**purC, Phosphoribosylaminoimidazole-succinocarboxamide synthase in Staphylococcus aureus**

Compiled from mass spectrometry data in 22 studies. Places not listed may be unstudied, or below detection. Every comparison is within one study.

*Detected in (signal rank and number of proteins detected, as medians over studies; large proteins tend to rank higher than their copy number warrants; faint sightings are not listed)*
- cultured cells — rank 420 of 1400 (16 studies, middle half 210 to 600)

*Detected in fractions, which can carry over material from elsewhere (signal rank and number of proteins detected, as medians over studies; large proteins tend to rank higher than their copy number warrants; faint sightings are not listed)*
- cultured cells, cytoplasm — rank 140 of 730 (1 study)
- cultured cells, culture medium — rank 310 of 1400 (1 study)

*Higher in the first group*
- A549 cell infection environment vs TSB medium — ciprofloxacin-resistant Staphylococcus aureus (strain NCTC 8325 background) — 36-fold (n=3)
- A549 cell infection environment vs TSB medium — ciprofloxacin-sensitive Staphylococcus aureus (strain NCTC 8325 background) — 11-fold (n=3)
- monensin-resistant mutant 1 vs susceptible parent strain — Staphylococcus aureus USA300 JE2 strains grown in Mueller-Hinton broth — 5.8-fold (n=2)
- monensin-resistant mutant 2 vs susceptible parent strain — Staphylococcus aureus USA300 JE2 strains grown in Mueller-Hinton broth — 2.5-fold (n=2)
- monensin-resistant mutant 3 vs susceptible parent strain — Staphylococcus aureus USA300 JE2 strains grown in Mueller-Hinton broth — 2.3-fold (n=2)
- monensin-resistant mutant 4 vs susceptible parent strain — Staphylococcus aureus USA300 JE2 strains grown in Mueller-Hinton broth — 2.5-fold (n=2)
- 16 h vs 3 h of growth — secreted proteins from Staphylococcus aureus USA300 LAC cultures grown in TSB — 4.1-fold (n=4)
- growth on bovine serum vs growth on BHI — Staphylococcus aureus JE2 (MRSA) cultures grown on agar — 80-fold (n=5)
- growth in milk vs growth on BHI — Staphylococcus aureus JE2 (MRSA) cultures grown on agar — 19-fold (n=5)
- TiO2 nanotube surface vs plain 3D-printed titanium surface — Staphylococcus aureus NCTC 8325 bacteria adhered to 3D-printed Ti-6Al-4V ELI surfaces for 8 h — quantified only in TiO2 nanotubes (n=3)

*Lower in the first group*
- pooled human serum (2 h) vs RPMI 1640 medium (2 h) — Staphylococcus aureus strain BPH2760 cultured cells — 2.5-fold (n=6)
- pooled human serum (2 h) vs RPMI 1640 medium (2 h) — Staphylococcus aureus strain BPH2819 cultured cells — 8.8-fold (n=6)
- crizotinib (0.5x MIC, 2 h) vs untreated — S. aureus Newman cultured in TSB — 2.2-fold (n=3)
- 3.13 µM I16 vs DMSO, exponential phase — Staphylococcus aureus NCTC 8325 cultures in exponential growth phase — 3-fold (n=3)
- 3.13 µM I16 vs DMSO, stationary phase — Staphylococcus aureus NCTC 8325 cultures in stationary growth phase — 2.7-fold (n=3)
- 500 µM 2,2-dipyridyl (6 h) vs untreated — Staphylococcus aureus USA300 LAC wild-type cells grown in TSB — 4.7-fold (n=3)
- growth in milk vs growth on bovine serum — Staphylococcus aureus JE2 (MRSA) cultures grown on agar — 3.4-fold (n=5)

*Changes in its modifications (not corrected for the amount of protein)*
- S97 phosphorylation (Q2FZJ3): stp deletion vs wild type — Staphylococcus aureus cultures exposed to acidic DMEM — quantified only in wild type (n=4)